Title: Whole-liver proteome of male C57BL/6J mice fed a high-fat diet [1-406 of 5280]

Male C57BL/6J mice were fed a high-fat diet (58% of calories from fat) until 43 weeks of age. Their livers were then flushed with cold saline and homogenized in a sucrose buffer. Part of each homogenate was kept aside as the whole-liver sample before the rest went on to organelle separation on a density gradient. Long-term high-fat feeding makes mice obese and their livers fatty (steatotic).

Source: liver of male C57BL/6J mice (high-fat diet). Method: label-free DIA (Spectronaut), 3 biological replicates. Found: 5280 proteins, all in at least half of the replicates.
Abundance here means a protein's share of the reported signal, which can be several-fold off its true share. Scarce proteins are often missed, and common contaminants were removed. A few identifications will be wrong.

• Hbb-bs GLOBIN domain-containing protein; 29000 ppm
• haemaglobin Isoform of P01942, Alpha globin 1; 18000 ppm
• Got2 Aspartate aminotransferase, mitochondrial; 15000 ppm
• Hmgcs2 Hydroxymethylglutaryl-CoA synthase, mitochondrial; 13000 ppm
• Pklr Isoform of P53657, Pyruvate kinase; 13000 ppm
• Scp2 Sterol carrier protein 2; 12000 ppm
• Acaa2 3-ketoacyl-CoA thiolase, mitochondrial; 11000 ppm
• Gapdh Glyceraldehyde-3-phosphate dehydrogenase; 9700 ppm
• Inmt Indolethylamine N-methyltransferase; 9000 ppm
• Cps1 Carbamoyl-phosphate synthase [ammonia], mitochondrial; 8700 ppm
• Pnp Purine nucleoside phosphorylase; 8100 ppm
• Actb/Actg1 Actin, cytoplasmic 1; 7800 ppm
• Aldh3a2 Aldehyde dehydrogenase family 3 member A2; 7700 ppm
• Idh1 Isocitrate dehydrogenase [NADP] cytoplasmic; 7700 ppm
• Adh1 Alcohol dehydrogenase 1; 7600 ppm
• Ldha L-lactate dehydrogenase A chain; 7500 ppm
• Glud1 Glutamate dehydrogenase 1, mitochondrial; 7400 ppm
• Ass1 Argininosuccinate synthase; 7300 ppm
• Atp5f1a ATP synthase F(1) complex subunit alpha, mitochondrial; 6600 ppm
• Tkfc Triokinase/FMN cyclase; 6300 ppm
• Gsta3 Glutathione S-transferase A3; 5900 ppm
• Mtco1 Cytochrome c oxidase subunit 1; 5900 ppm
• Cycs Cytochrome c, somatic; 5900 ppm
• Aldh2 Aldehyde dehydrogenase, mitochondrial; 5700 ppm
• Pcx Isoform of Q05920, Pyruvate carboxylase; 5300 ppm
• Adk Adenosine kinase; 5200 ppm
• Fah Fumarylacetoacetase; 5000 ppm
• Otc Ornithine transcarbamylase, mitochondrial; 4900 ppm
• Gbe1 1,4-alpha-glucan-branching enzyme; 4800 ppm
• Prdx6 Isoform of O08709, Peroxiredoxin 6; 4800 ppm
• Gsto1 Glutathione S-transferase omega-1; 4300 ppm
• Ca3 Carbonic anhydrase 3; 4200 ppm
• Hspa8 Heat shock cognate 71 kDa protein; 4000 ppm
• Mtch2 Mitochondrial carrier homolog 2; 4000 ppm
• Rida 2-iminobutanoate/2-iminopropanoate deaminase; 3900 ppm
• Sardh Sarcosine dehydrogenase, mitochondrial; 3800 ppm
• Calr Calreticulin; 3600 ppm
• Atp5po ATP synthase peripheral stalk subunit OSCP, mitochondrial; 3400 ppm
• Ugt2b5 Isoform of P17717, UDP-glucuronosyltransferase; 3400 ppm
• Eef1a1 Elongation factor 1-alpha 1; 3300 ppm
• Suclg1 Succinate--CoA ligase [ADP/GDP-forming] subunit alpha, mitochondrial; 3200 ppm
• Acsl1 Long-chain-fatty-acid--CoA ligase 1; 3200 ppm
• Bhmt Betaine--homocysteine S-methyltransferase 1; 3100 ppm
• Ces1d Carboxylesterase 1D; 3100 ppm
• Mat1a S-adenosylmethionine synthase isoform type-1; 3000 ppm
• Akr1c13 Aldo-keto reductase family 1 member C13; 2900 ppm
• Eef2 Elongation factor 2; 2800 ppm
• Akr1a1 Aldo-keto reductase family 1 member A1; 2800 ppm
• Decr1 2,4-dienoyl-CoA reductase [(3E)-enoyl-CoA-producing], mitochondrial; 2800 ppm
• Slc25a5 ADP/ATP translocase 2; 2700 ppm
• Ehhadh Peroxisomal bifunctional enzyme; 2700 ppm
• Cox6c Cytochrome c oxidase subunit 6C; 2700 ppm
• Gstm2 Glutathione S-transferase Mu 2; 2700 ppm
• Oat Ornithine aminotransferase, mitochondrial; 2600 ppm
• Ces3a Carboxylesterase 3A; 2600 ppm
• Cat Catalase; 2600 ppm
• Pebp1 Phosphatidylethanolamine-binding protein 1; 2500 ppm
• Ugp2 UTP--glucose-1-phosphate uridylyltransferase; 2500 ppm
• Krt8 Keratin, type II cytoskeletal 8; 2400 ppm
• Fmo5 Flavin-containing monooxygenase 5; 2400 ppm
• Ces3b Carboxylesterase 3B; 2400 ppm
• Rps4x Small ribosomal subunit protein eS4; 2400 ppm
• Aldh1a1 Aldehyde dehydrogenase 1A1; 2400 ppm
• Hsd17b4 Peroxisomal multifunctional enzyme type 2; 2400 ppm
• Hspe1 10 kDa heat shock protein, mitochondrial; 2400 ppm
• Hnrnpab Heterogeneous nuclear ribonucleoprotein A/B; 2300 ppm
• Txndc17 Thioredoxin domain-containing protein 17; 2300 ppm
• Por NADPH--cytochrome P450 reductase; 2200 ppm
• Atp5f1c ATP synthase F(1) complex subunit gamma, mitochondrial; 2200 ppm
• Dmgdh Dimethylglycine dehydrogenase, mitochondrial; 2200 ppm
• Gys2 Glycogen [starch] synthase, liver; 2200 ppm
• Txn Thioredoxin; 2200 ppm
• Fabp1 Fatty acid-binding protein, liver; 2200 ppm
• Arg1 Arginase-1; 2200 ppm
• Cyp2d26 Cytochrome P450 2D26; 2100 ppm
• Mdh1 Malate dehydrogenase, cytoplasmic; 2100 ppm
• Acads Short-chain specific acyl-CoA dehydrogenase, mitochondrial; 2100 ppm
• Ddah1 N(G),N(G)-dimethylarginine dimethylaminohydrolase 1; 2100 ppm
• Ak2 Adenylate kinase 2, mitochondrial; 2100 ppm
• Uox Uricase; 2100 ppm
• Me1 NADP-dependent malic enzyme; 2000 ppm
• Aspdh Aspartate dehydrogenase domain-containing protein; 2000 ppm
• Gstz1 Maleylacetoacetate isomerase; 2000 ppm
• Fahd2a Oxaloacetate tautomerase Fahd2a, mitochondrial; 2000 ppm
• Selenbp2 Selenium-binding protein 2; 2000 ppm
• Glo1 Lactoylglutathione lyase; 2000 ppm
• Anxa5 Annexin A5; 1900 ppm
• Rpl12 Large ribosomal subunit protein uL11; 1900 ppm
• Hgd Homogentisate 1,2-dioxygenase; 1900 ppm
• Akr1c14 Aldo_ket_red domain-containing protein; 1900 ppm
• Coasy Bifunctional coenzyme A synthase; 1900 ppm
• Mif Macrophage migration inhibitory factor; 1900 ppm
• Mdh2 Malate dehydrogenase, mitochondrial; 1900 ppm
• Rack1 Small ribosomal subunit protein RACK1; 1900 ppm
• Hadh Hydroxyacyl-coenzyme A dehydrogenase, mitochondrial; 1800 ppm
• Cmbl Carboxymethylenebutenolidase homolog; 1800 ppm
• Slc27a2 Long-chain fatty acid transport protein 2; 1800 ppm
• Cyp2e1 Cytochrome P450 2E1; 1800 ppm
• Ugt2b36 UDP-glucuronosyltransferase; 1800 ppm
• Csad Cysteine sulfinic acid decarboxylase; 1800 ppm
• Mgst1 Microsomal glutathione S-transferase 1; 1800 ppm
• Glyat Glycine N-acyltransferase; 1800 ppm
• Pdia3 Protein disulfide-isomerase A3; 1800 ppm
• Gpd1 Glycerol-3-phosphate dehydrogenase [NAD(+)], cytoplasmic; 1800 ppm
• Aldh1a7 Aldehyde dehydrogenase, cytosolic 1; 1800 ppm
• Aldh1b1 Aldehyde dehydrogenase X, mitochondrial; 1700 ppm
• Dlst Dihydrolipoyllysine-residue succinyltransferase component of 2-oxoglutarate dehydrogenase complex, mitochondrial; 1700 ppm
• Atic Bifunctional purine biosynthesis protein ATIC; 1700 ppm
• Aldh1l1 Cytosolic 10-formyltetrahydrofolate dehydrogenase; 1700 ppm
• Pah Phenylalanine-4-hydroxylase; 1700 ppm
• Hsp90b1 Endoplasmin; 1700 ppm
• Gstp1 Glutathione S-transferase P 1; 1700 ppm
• Rgn Regucalcin; 1600 ppm
• Sod1 Superoxide dismutase [Cu-Zn]; 1600 ppm
• Gm17949 Nucleoside-diphosphate kinase; 1600 ppm
• Ndufv1 NADH dehydrogenase [ubiquinone] flavoprotein 1, mitochondrial; 1600 ppm
• Cyp4a14 Cytochrome P450 4A14; 1600 ppm
• Arf1 ADP-ribosylation factor 1; 1600 ppm
• P4hb Protein disulfide-isomerase; 1600 ppm
• Tubb4b Tubulin beta-4B chain; 1600 ppm
• Acat1 Acetyl-CoA acetyltransferase, mitochondrial; 1500 ppm
• Cox4i1 Cytochrome c oxidase subunit 4 isoform 1, mitochondrial; 1500 ppm
• Gpi Glucose-6-phosphate isomerase; 1500 ppm
• Cyp4a12b Cytochrome P450 4A12B; 1500 ppm
• Hibch 3-hydroxyisobutyryl-CoA hydrolase, mitochondrial; 1500 ppm
• Canx Calnexin; 1500 ppm
• Hagh Isoform of Q99KB8, Hydroxyacyl glutathione hydrolase; 1500 ppm
• Khk Isoform of P97328, Ketohexokinase; 1500 ppm
• Cbr1 Carbonyl reductase [NADPH] 1; 1400 ppm
• Cep350 Centrosome-associated protein 350; 1400 ppm, found in 2 of 3
• Shmt1 Serine hydroxymethyltransferase, cytosolic; 1400 ppm
• Ephx1 Epoxide hydrolase 1; 1400 ppm
• Slc25a3 Solute carrier family 25 member 3; 1400 ppm
• Cyp2d10 Cytochrome P450 2D10; 1400 ppm
• Ugt2b1 UDP-glucuronosyltransferase; 1400 ppm
• Hsd17b13 17-beta-hydroxysteroid dehydrogenase 13; 1400 ppm
• Cltc Clathrin heavy chain 1; 1300 ppm
• Aldh8a1 2-aminomuconic semialdehyde dehydrogenase; 1300 ppm
• Fasn Fatty acid synthase; 1300 ppm
• Slc25a1 Tricarboxylate transport protein, mitochondrial; 1300 ppm
• Rps16 Small ribosomal subunit protein uS9; 1300 ppm
• Pabpc1 Polyadenylate-binding protein 1; 1300 ppm
• Shmt2 Serine hydroxymethyltransferase, mitochondrial; 1200 ppm
• Eif5a Eukaryotic translation initiation factor 5A-1; 1200 ppm
• Aox3 Aldehyde oxidase 3; 1200 ppm
• Lypla1 Acyl-protein thioesterase 1; 1200 ppm
• Gpx1 Glutathione peroxidase 1; 1200 ppm
• Serpina1a Alpha-1-antitrypsin 1-1; 1200 ppm
• Ahcy Adenosylhomocysteinase; 1200 ppm
• Acsf2 Medium-chain acyl-CoA ligase ACSF2, mitochondrial; 1200 ppm
• Mthfd1 C-1-tetrahydrofolate synthase, cytoplasmic; 1100 ppm
• Haao 3-hydroxyanthranilate 3,4-dioxygenase; 1100 ppm
• Comt Catechol O-methyltransferase; 1100 ppm
• Pck1 Phosphoenolpyruvate carboxykinase, cytosolic [GTP]; 1100 ppm
• Atp5f1b ATP synthase F(1) complex catalytic subunit beta, mitochondrial; 1100 ppm
• Rps13 Small ribosomal subunit protein uS15; 1100 ppm
• Gnpnat1 Glucosamine 6-phosphate N-acetyltransferase; 1100 ppm
• Acadl Long-chain specific acyl-CoA dehydrogenase, mitochondrial; 1100 ppm
• Rpl26 Large ribosomal subunit protein uL24; 1100 ppm
• Acadm Medium-chain specific acyl-CoA dehydrogenase, mitochondrial; 1100 ppm
• Hsp90ab1 Heat shock protein HSP 90-beta; 1100 ppm
• Dpys Dihydropyrimidinase; 1100 ppm
• Aldob Fructose-bisphosphate aldolase B; 1100 ppm
• Ak3 GTP:AMP phosphotransferase AK3, mitochondrial; 1100 ppm
• Rpl18 Large ribosomal subunit protein eL18; 1100 ppm
• Pygb Glycogen phosphorylase, brain form; 1100 ppm
• Ces1f Carboxylesterase 1F; 1100 ppm
• Tars1 Threonine--tRNA ligase 1, cytoplasmic; 1100 ppm
• Atp5mg ATP synthase F(0) complex subunit g, mitochondrial; 1100 ppm
• Sec14l4 SEC14-like protein 4; 1100 ppm
• Aifm1 Apoptosis-inducing factor 1, mitochondrial; 1100 ppm
• H6pd GDH/6PGL endoplasmic bifunctional protein; 1100 ppm
• Gchfr GTP cyclohydrolase 1 feedback regulatory protein; 1100 ppm
• Fh Fumarate hydratase, mitochondrial; 1000 ppm
• Abat 4-aminobutyrate aminotransferase, mitochondrial; 1000 ppm
• H2ac4/H2ac6/H2ac7/… Histone H2A type 1-B; 1000 ppm
• Arpc5 Actin-related protein 2/3 complex subunit 5; 1000 ppm
• Hsd17b10 Isoform of O08756, 17beta-hydroxysteroid dehydrogenase type 10/short chain L-3-hydroxyacyl-CoA dehydrogenase; 1000 ppm
• Snrpb/Snrpn Small nuclear ribonucleoprotein-associated protein B; 1000 ppm
• Snrpg Small nuclear ribonucleoprotein G; 1000 ppm
• Mrpl15 Large ribosomal subunit protein uL15m; 990 ppm
• Slc25a10 Mitochondrial dicarboxylate carrier; 980 ppm
• Qdpr Dihydropteridine reductase; 980 ppm
• Rpl7a Large ribosomal subunit protein eL8; 970 ppm
• Cyp2a4 Cytochrome P450 2A4; 970 ppm
• Grhpr Glyoxylate reductase/hydroxypyruvate reductase; 960 ppm
• Tgm2 Protein-glutamine gamma-glutamyltransferase 2; 960 ppm
• Krt19 Keratin, type I cytoskeletal 19; 960 ppm
• Cox6a1 Cytochrome c oxidase subunit 6A1, mitochondrial; 950 ppm
• MGI:1918234 Ester hydrolase C11orf54 homolog; 940 ppm
• Hadha Trifunctional enzyme subunit alpha, mitochondrial; 940 ppm
• Eif4a2 Eukaryotic initiation factor 4A-II; 930 ppm
• Ces2e Pyrethroid hydrolase Ces2e; 930 ppm
• Tpi1 Triosephosphate isomerase; 930 ppm
• Ugt1a5 UDP-glucuronosyltransferase; 930 ppm
• Mat2a S-adenosylmethionine synthase isoform type-2; 920 ppm
• Nipsnap3b Protein NipSnap homolog 3B; 920 ppm
• Eci2 Enoyl-CoA delta isomerase 2; 910 ppm
• Ndufa10 NADH dehydrogenase [ubiquinone] 1 alpha subcomplex subunit 10, mitochondrial; 910 ppm
• Ugt1a1 UDP-glucuronosyltransferase 1A1; 910 ppm
• Aldh4a1 Delta-1-pyrroline-5-carboxylate dehydrogenase, mitochondrial; 900 ppm
• Tspo Translocator protein; 900 ppm
• Sfxn3 Sideroflexin-3; 900 ppm
• Tomm70 Mitochondrial import receptor subunit TOM70; 890 ppm
• H2bc7/H2bc3/Hist1h2bp Histone H2B type 1-F/J/L; 890 ppm
• Dpyd Dihydropyrimidine dehydrogenase [NADP(+)]; 880 ppm
• Akr7a2 Aflatoxin B1 aldehyde reductase member 2; 880 ppm
• Rps15a Small ribosomal subunit protein uS8; 870 ppm
• Gnmt Glycine N-methyltransferase; 870 ppm
• Rplp0 Large ribosomal subunit protein uL10; 860 ppm
• Pgk1 Phosphoglycerate kinase 1; 860 ppm
• Psmd7 26S proteasome non-ATPase regulatory subunit 7; 850 ppm
• Agl 4-alpha-glucanotransferase; 850 ppm
• Acaa1a 3-ketoacyl-CoA thiolase A, peroxisomal; 840 ppm
• Scd1 Acyl-CoA desaturase 1; 830 ppm
• Hal Histidine ammonia-lyase; 830 ppm
• Ssr1 Translocon-associated protein subunit alpha; 830 ppm
• G6pc1 Glucose-6-phosphatase catalytic subunit 1; 830 ppm
• Rap1a Ras-related protein Rap-1A; 830 ppm
• Uqcr10 Cytochrome b-c1 complex subunit 9; 820 ppm
• Gulo L-gulonolactone oxidase; 820 ppm
• Tgoln1 Trans-Golgi network integral membrane protein 1; 810 ppm
• Gstm3 Glutathione S-transferase Mu 3; 810 ppm
• Acox2 Peroxisomal acyl-coenzyme A oxidase 2; 810 ppm
• Txndc5 Thioredoxin domain-containing protein 5; 800 ppm
• Prdx1 Peroxiredoxin-1; 790 ppm
• Aldh9a1 4-trimethylaminobutyraldehyde dehydrogenase; 790 ppm
• Gldc Glycine dehydrogenase (decarboxylating), mitochondrial; 790 ppm
• Eef1d Isoform of P57776, Elongation factor 1-delta; 780 ppm
• Fam162a Protein FAM162A; 780 ppm
• Slc25a20 Mitochondrial carnitine/acylcarnitine carrier protein; 780 ppm
• Aco1 Cytoplasmic aconitate hydratase; 780 ppm
• Rpl28 Large ribosomal subunit protein eL28; 760 ppm
• Tdo2 Tryptophan 2,3-dioxygenase; 760 ppm
• Krt18 Keratin, type I cytoskeletal 18; 760 ppm
• Aldoa Fructose-bisphosphate aldolase A; 760 ppm
• Rdh16 Retinol dehydrogenase 16; 760 ppm
• Mpc2 Mitochondrial pyruvate carrier 2; 760 ppm
• Etf1 Eukaryotic peptide chain release factor subunit 1; 750 ppm
• Cox7a2 Cytochrome c oxidase subunit 7A2, mitochondrial; 750 ppm
• Mtatp6 ATP synthase F(0) complex subunit a; 750 ppm
• Actbl2 Beta-actin-like protein 2; 730 ppm
• Elovl5 Very long chain fatty acid elongase 5; 730 ppm
• Rbp4 Retinol-binding protein 4; 730 ppm
• Tkt Transketolase; 730 ppm
• Aimp2 Aminoacyl tRNA synthase complex-interacting multifunctional protein 2; 730 ppm
• Aldh5a1 Succinate-semialdehyde dehydrogenase, mitochondrial; 720 ppm
• Dhrs7 Dehydrogenase/reductase SDR family member 7; 720 ppm
• Prdx5 Peroxiredoxin-5, mitochondrial; 720 ppm
• Urah 5-hydroxyisourate hydrolase; 720 ppm
• Aadac Arylacetamide deacetylase; 710 ppm
• Ide Isoform of Q9JHR7, Insulin-degrading enzyme; 710 ppm
• Ndrg2 Protein NDRG2; 710 ppm
• Acad11 Acyl-CoA dehydrogenase family member 11; 710 ppm
• Phb1 Prohibitin 1; 700 ppm
• Adh5 Alcohol dehydrogenase class-3; 700 ppm
• Acly ATP-citrate synthase; 690 ppm
• Gstm1 Glutathione S-transferase Mu 1; 690 ppm
• Ftcd Formimidoyltransferase-cyclodeaminase; 690 ppm
• Pon1 Serum paraoxonase/arylesterase 1; 690 ppm
• Cyp3a11 Cytochrome P450 3A11; 690 ppm
• Ddx39b Spliceosome RNA helicase Ddx39b; 690 ppm
• Gstk1 Glutathione S-transferase kappa 1; 690 ppm
• Akr1c6 Estradiol 17 beta-dehydrogenase 5; 690 ppm
• Ldhd Probable D-lactate dehydrogenase, mitochondrial; 690 ppm
• C2cd2l Phospholipid transfer protein C2CD2L; 690 ppm
• Atp5pd ATP synthase peripheral stalk subunit d, mitochondrial; 690 ppm
• Hspa5 Endoplasmic reticulum chaperone BiP; 690 ppm
• Cct6a T-complex protein 1 subunit zeta; 690 ppm
• Cyp27a1 Sterol 26-hydroxylase, mitochondrial; 680 ppm
• Gstt2 Glutathione S-transferase theta-2; 680 ppm
• Pm20d1 N-fatty-acyl-amino acid synthase/hydrolase PM20D1; 680 ppm
• Echdc2 Enoyl-CoA hydratase domain-containing protein 2, mitochondrial; 680 ppm
• Fbp1 Fructose-1,6-bisphosphatase 1; 680 ppm
• Acsl5 Long-chain-fatty-acid--CoA ligase 5; 680 ppm
• H4c1 Histone H4; 680 ppm
• Tubb2a Tubulin beta-2A chain; 680 ppm
• Uqcrb Cytochrome b-c1 complex subunit 7; 670 ppm
• Anxa6 Isoform of P14824, Annexin; 670 ppm
• Cox7b Cytochrome c oxidase subunit 7B, mitochondrial; 670 ppm
• Cbr4 3-oxoacyl-[acyl-carrier-protein] reductase; 670 ppm
• Decr2 Peroxisomal 2,4-dienoyl-CoA reductase [(3E)-enoyl-CoA-producing]; 660 ppm
• Cyp2c38 Cytochrome P450 2C38; 650 ppm, found in 2 of 3
• Cox7c Cytochrome c oxidase subunit 7C, mitochondrial; 650 ppm
• Rpl8 Large ribosomal subunit protein uL2; 650 ppm
• Lta4h Leukotriene A-4 hydrolase; 650 ppm
• Mtnd1 NADH-ubiquinone oxidoreductase chain 1; 650 ppm
• Gm12728 Isoform of V9GX31, Protein Gm12728; 640 ppm
• Mocs3 Adenylyltransferase and sulfurtransferase MOCS3; 640 ppm
• Cct4 T-complex protein 1 subunit delta; 640 ppm
• Rdx Radixin; 630 ppm
• Ivd Isovaleryl-CoA dehydrogenase, mitochondrial; 630 ppm
• Glul Glutamine synthetase; 630 ppm
• Pcca Propionyl-CoA carboxylase alpha chain, mitochondrial; 630 ppm
• Snd1 Staphylococcal nuclease domain-containing protein 1; 630 ppm
• Rdh7 Retinol dehydrogenase 7; 630 ppm
• Ctsd Cathepsin D; 620 ppm
• Taldo1 Transaldolase; 620 ppm
• Cryz Quinone oxidoreductase; 610 ppm
• Agxt2 Alanine--glyoxylate aminotransferase 2, mitochondrial; 610 ppm
• Rps29 Small ribosomal subunit protein uS14; 610 ppm
• Rps27a Ubiquitin-ribosomal protein eS31 fusion protein; 610 ppm
• Lactb Serine beta-lactamase-like protein LACTB, mitochondrial; 600 ppm
• Cyp2c29 Cytochrome P450 2C29; 600 ppm
• Cyp3a13 Cytochrome P450 3A13; 600 ppm
• Cyp2j5 Cytochrome P450 2J5; 600 ppm
• Hspd1 60 kDa heat shock protein, mitochondrial; 590 ppm
• Tufm Elongation factor Tu, mitochondrial; 590 ppm
• Ces2a Pyrethroid hydrolase Ces2a; 590 ppm
• Rpl10 Large ribosomal subunit protein uL16; 590 ppm
• Pgd 6-phosphogluconate dehydrogenase, decarboxylating; 590 ppm
• Setd2 Histone-lysine N-methyltransferase SETD2; 590 ppm
• Nomo1 BOS complex subunit NOMO1; 580 ppm
• Abhd14b Isoform of Q8VCR7, Alpha/beta hydrolase domain-containing protein 14B; 580 ppm
• Cyp1a2 Cytochrome P450 1A2; 580 ppm
• Etfa Electron transfer flavoprotein subunit alpha, mitochondrial; 580 ppm
• Rplp2 Large ribosomal subunit protein P2; 580 ppm
• Rps6 Small ribosomal subunit protein eS6; 580 ppm
• Acaa1b 3-ketoacyl-CoA thiolase B, peroxisomal; 570 ppm
• Gsta2 Glutathione S-transferase A2; 570 ppm
• Phb2 Prohibitin-2; 570 ppm
• Cyp2a5 Isoform of P20852, Cyp2a4 protein; 570 ppm
• Gstt1 Glutathione S-transferase theta-1; 570 ppm
• Acot12 Acetyl-coenzyme A thioesterase; 570 ppm
• Pygl Glycogen phosphorylase, liver form; 570 ppm
• Rock2 Rho-associated protein kinase 2; 560 ppm
• Prdx2 Peroxiredoxin-2; 560 ppm
• Hsd3b3 3 beta-hydroxysteroid dehydrogenase/Delta 5-->4-isomerase type 3; 550 ppm
• Cyp4v2 Cytochrome P450 4V2; 550 ppm
• Pafah1b1 Platelet-activating factor acetylhydrolase IB subunit beta; 550 ppm
• Eno1 Alpha-enolase; 550 ppm
• Ppia Peptidyl-prolyl cis-trans isomerase A; 550 ppm
• Uqcrc2 Cytochrome b-c1 complex subunit 2, mitochondrial; 550 ppm
• Hsd17b8 (3R)-3-hydroxyacyl-CoA dehydrogenase; 550 ppm
• Aldh6a1 Methylmalonate-semialdehyde/malonate-semialdehyde dehydrogenase [acylating], mitochondrial; 550 ppm
• Reep6 Receptor expression-enhancing protein 6; 550 ppm
• Gclc Glutamate--cysteine ligase catalytic subunit; 550 ppm
• Hacl1 Isoform of Q9QXE0, 2-hydroxyacyl-CoA lyase 1; 550 ppm
• Zc3hav1 Isoform of Q3UPF5, Zinc finger CCCH-type antiviral protein 1; 540 ppm
• Syap1 Synapse-associated protein 1; 540 ppm
• Chdh Choline dehydrogenase, mitochondrial; 540 ppm
• Blvra Biliverdin reductase A; 540 ppm
• Hsp90aa1 Heat shock protein HSP 90-alpha; 530 ppm
• Hpx Hemopexin; 530 ppm
• Iqgap2 Ras GTPase-activating-like protein IQGAP2; 530 ppm
• Mtarc2 Mitochondrial amidoxime reducing component 2; 530 ppm
• Crip2 Cysteine-rich protein 2; 530 ppm
• Pipox Peroxisomal sarcosine oxidase; 530 ppm
• Abcd3 ATP-binding cassette sub-family D member 3; 530 ppm
• Aass Alpha-aminoadipic semialdehyde synthase, mitochondrial; 530 ppm
• Trmt112 Multifunctional methyltransferase subunit TRM112-like protein; 530 ppm
• Fmo1 Flavin-containing monooxygenase 1; 530 ppm
• Vps29 Vacuolar protein sorting-associated protein 29; 530 ppm
• Tln1 Talin-1; 520 ppm
• Nat8f5 Probable N-acetyltransferase family 8 member 5; 520 ppm
• Hspa9 Stress-70 protein, mitochondrial; 510 ppm
• Ywhaz 14-3-3 protein zeta/delta; 510 ppm
• Tst Thiosulfate sulfurtransferase; 510 ppm
• Erap1 Endoplasmic reticulum aminopeptidase 1; 510 ppm
• Txnl1 Thioredoxin-like protein 1; 510 ppm
• Rpl35 Large ribosomal subunit protein uL29; 510 ppm
• Acox1 Peroxisomal acyl-coenzyme A oxidase 1; 500 ppm
• Ttpa Alpha-tocopherol transfer protein; 500 ppm
• Ndufb6 NADH dehydrogenase [ubiquinone] 1 beta subcomplex subunit 6; 500 ppm
• Ces2c Acylcarnitine hydrolase; 500 ppm
• Bcar3 Breast cancer anti-estrogen resistance protein 3 homolog; 500 ppm
• Rpl27a Large ribosomal subunit protein uL15; 490 ppm
• Nars1 Asparagine--tRNA ligase, cytoplasmic; 490 ppm
• Sucla2 Succinate--CoA ligase [ADP-forming] subunit beta, mitochondrial; 490 ppm
• Hm13 Signal peptide peptidase; 490 ppm
• Kmo Kynurenine 3-monooxygenase; 490 ppm
• Lactb2 Endoribonuclease LACTB2; 490 ppm
• Atp5mk ATP synthase F(0) complex subunit k, mitochondrial; 490 ppm
• Rpl3 Large ribosomal subunit protein uL3; 480 ppm
• Atp5pb ATP synthase peripheral stalk subunit b, mitochondrial; 480 ppm
• Rps2 Small ribosomal subunit protein uS5; 480 ppm
• Pecr Peroxisomal trans-2-enoyl-CoA reductase; 480 ppm
• Mtnd5 NADH-ubiquinone oxidoreductase chain 5; 480 ppm
• Slc25a13 Electrogenic aspartate/glutamate antiporter SLC25A13, mitochondrial; 470 ppm
• Baat Bile acid-CoA:amino acid N-acyltransferase; 470 ppm
• Sephs2 Selenide, water dikinase 2; 470 ppm
• Pcyt2 Ethanolamine-phosphate cytidylyltransferase; 470 ppm
• Usp5 Ubiquitin carboxyl-terminal hydrolase 5; 470 ppm
• Ndufa12 NADH dehydrogenase [ubiquinone] 1 alpha subcomplex subunit 12; 470 ppm
• Ddt D-dopachrome decarboxylase; 470 ppm
• Rps9 Small ribosomal subunit protein uS4; 460 ppm
• H1-3 Histone H1.3; 460 ppm
• Farsa Phenylalanine--tRNA ligase alpha subunit; 460 ppm
• Tmem167a Protein kish-A; 460 ppm
• Mvp Isoform of Q9EQK5, Major vault protein; 460 ppm
• Mup1 Major urinary protein 1; 460 ppm
• Ndufa9 NADH dehydrogenase [ubiquinone] 1 alpha subcomplex subunit 9, mitochondrial; 460 ppm
• Pafah1b2 Platelet-activating factor acetylhydrolase IB subunit alpha2; 460 ppm
• Lgals8 Galectin-8; 460 ppm
• Dnm1l Dynamin-1-like protein; 460 ppm
• Rps25 Small ribosomal subunit protein eS25; 460 ppm
• Naprt Nicotinate phosphoribosyltransferase; 450 ppm
• Glod4 Glyoxalase domain-containing protein 4; 450 ppm
• Arpc2 Actin-related protein 2/3 complex subunit 2; 450 ppm
• Hsd17b12 Very-long-chain 3-oxoacyl-CoA reductase; 450 ppm
• Atl3 Atlastin-3; 450 ppm
• H1-2 Histone H1.2; 450 ppm
• Hmbs Porphobilinogen deaminase; 450 ppm
• Cyp4a10 Cytochrome P450 4A10; 440 ppm
• Letm1 Mitochondrial proton/calcium exchanger protein; 440 ppm
• Memo1 Protein MEMO1; 440 ppm

The most abundant proteins are typical hepatocyte enzymes: the urea cycle (Cps1, Otc, Ass1), the ketone-body enzyme Hmgcs2, fatty acid oxidation enzymes (Acaa2, Ehhadh, Decr1) and methionine cycle enzymes (Bhmt, Mat1a). Haemoglobin chains rank at the top even though the livers were flushed, so some blood remained in the tissue.